== HSPB1 Heat shock protein beta-1, Macaca mulatta [F6XTF7] ==

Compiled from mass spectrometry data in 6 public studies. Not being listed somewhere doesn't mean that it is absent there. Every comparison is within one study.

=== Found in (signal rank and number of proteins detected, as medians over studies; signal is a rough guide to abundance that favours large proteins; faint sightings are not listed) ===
• aortic arch | no. 26 of 4800 (1 study)
• skin of back | no. 30 of 5300 (1 study)
• fallopian tube | no. 33 of 6400 (1 study)
• cecum | no. 36 of 6500 (1 study)
• carotid artery | no. 32 of 4500 (1 study)
• uterus | no. 38 of 4800 (1 study)
• femoral artery | no. 36 of 3500 (1 study)
• ovary | no. 49 of 4400 (1 study)
• stomach | no. 61 of 6600 (1 study)
• femoral vein | no. 47 of 3300 (1 study)
• ileocecum | no. 64 of 5300 (1 study)
• heart | no. 57 of 3300 (1 study)
• lung | no. 87 of 6200 (1 study)
• adrenal gland | no. 100 of 7100 (1 study)
• duodenum | no. 110 of 5900 (1 study)
• facial skin | no. 97 of 3400 (1 study)
• skeletal muscle | no. 81 of 2000 (1 study)
• thyroid gland | no. 140 of 5000 (1 study)
• kidney | no. 150 of 5900 (1 study)
• thymus | no. 230 of 6800 (1 study)
• spleen | no. 260 of 6400 (1 study)
• hippocampus | no. 360 of 5800 (1 study)
• supramarginal gyrus | no. 390 of 6200 (1 study)
• hypothalamus | no. 420 of 6100 (1 study)
• liver | no. 400 of 4900 (1 study)
• superior temporal gyrus | no. 460 of 6000 (1 study)
• pancreas | no. 480 of 5300 (1 study)
• frontal pole | no. 530 of 6000 (1 study)
• entorhinal cortex | no. 300 of 1300 (1 study)
• primary visual cortex | no. 300 of 1200 (1 study)
• dorsolateral prefrontal cortex | no. 290 of 1100 (1 study)
• pituitary gland | no. 760 of 7200 (1 study)
• seminal plasma | no. 760 of 1600 (1 study)

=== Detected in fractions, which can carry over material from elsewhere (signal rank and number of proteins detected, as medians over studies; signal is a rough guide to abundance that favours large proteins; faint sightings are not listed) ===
• lens nucleus, water-insoluble fraction | no. 18 of 270 (1 study)
• lens nucleus, water-soluble fraction | no. 20 of 180 (1 study)
• prefrontal cortex, heat-stable fraction | no. 250 of 1200 (1 study)
• amniotic fluid, depleted of abundant proteins | no. 340 of 1300 (1 study)

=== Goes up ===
• gestation day 110 vs day 85, in albumin-depleted amniotic fluid from pregnant rhesus macaques: 2.3-fold (n=7)
• gestation day 135 vs day 85, in albumin-depleted amniotic fluid from pregnant rhesus macaques: 2-fold (n=7)
• elderly (23-27 years) vs juvenile (3 years), in ovary of female rhesus macaques: 2-fold (n=4)

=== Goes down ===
• old (14-16 years) vs young (4 years), water-soluble fraction, in lens nucleus of female rhesus macaques: 2.4-fold (n=4)